PP_0154 – Acetyl-CoA hydrolase/transferase family protein, Pseudomonas putida

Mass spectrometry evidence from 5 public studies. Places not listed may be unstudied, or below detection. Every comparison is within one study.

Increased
Pseudomonas putida KT2440 wild-type strain cultures | acetate vs glucose as carbon source | 1.7x (n=3)
Pseudomonas putida KT2440 wild-type strain cultures | glucose with acetate vs glucose alone | 7.2x (n=3)
cells of engineered Pseudomonas putida KT2440 strains | high sugar mixture vs glucose minimal medium, evolved strain LSM1 | 3.4x (n=4)
Pseudomonas putida KT2440 isoprenol-producing CRISPRi strains | CRISPRi of PP_0812, PP_0815 vs control strain | 2.8x (n=3)
Pseudomonas putida KT2440 isoprenol-producing CRISPRi strains | CRISPRi of PP_0813, PP_1769, PP_4189 vs control strain | 3.5x (n=3)
genome-reduced Pseudomonas putida KT2440 SEM1.4 cells grown on acetate minimal medium | acetate-evolved clone vs parental strain, both grown in 100 mM acetate | 4.5x (n=4)
genome-reduced Pseudomonas putida KT2440 SEM1.4 cells grown on acetate minimal medium | gacA E197K and fabB L77P double mutant vs parental strain, both grown in 100 mM acetate | 1.6x (n=4)

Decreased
Pseudomonas putida KT2440 engineered strain 2595 | 24 h vs 8 h in deepwell plates | 5x (n=3)
Pseudomonas putida KT2440 engineered strain 2595 | 48 h vs 8 h in deepwell plates | 4.1x (n=3)
Pseudomonas putida KT2440 engineered strain 2595 | 48 h vs 8 h in tubes | 6.4x (n=3)
Pseudomonas putida KT2440 isoprenol-producing CRISPRi strains | CRISPRi of PP_0813, PP_0815, PP_1317 vs control strain | 4.9x (n=3)